== Chlorocebus sabaeus EIF3G, Eukaryotic translation initiation factor 3 subunit G ==

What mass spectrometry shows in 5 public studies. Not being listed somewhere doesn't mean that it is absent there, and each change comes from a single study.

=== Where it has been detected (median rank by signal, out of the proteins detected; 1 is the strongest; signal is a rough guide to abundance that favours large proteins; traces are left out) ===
  COS-7 cells	#640 of 7900 (1 study)
  Vero E6 cells (Chlorocebus sabaeus with Severe acute respiratory syndrome coronavirus 2)	#920 of 4300 (4 studies, 800 to 1500)
  Vero E6 cells	#1000 of 5100 (2 studies, 750 to 1300)